Serine/threonine protein phosphatase 2A regulatory subunit (PPP2R5A) in Gallus gallus

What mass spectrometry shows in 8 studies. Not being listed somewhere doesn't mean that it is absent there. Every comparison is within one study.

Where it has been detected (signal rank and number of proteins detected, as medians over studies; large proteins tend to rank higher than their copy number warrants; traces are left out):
* midbrain: rank 1400 of 5800 (1 study)
* bursa of Fabricius (Gallus gallus with Reticuloendotheliosis virus): rank 2500 of 5600 (1 study)
* chondrogenic micromass culture: rank 2800 of 5900 (1 study)
* DT40 cells: rank 2600 of 5100 (2 studies, 2400 to 2900)
* liver: rank 3000 of 5300 (1 study)
* brain: rank 4300 of 6300 (1 study)

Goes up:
* chondrogenic micromass cultures from chicken embryonic limb bud chondroprogenitor cells; day 6 vs day 1 of chondrogenic culture: 1.5-fold (n=3)

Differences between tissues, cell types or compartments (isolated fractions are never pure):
* Gallus gallus embryo cells; migrasomes (collagen) vs cell body: 1.5-fold higher (n=3)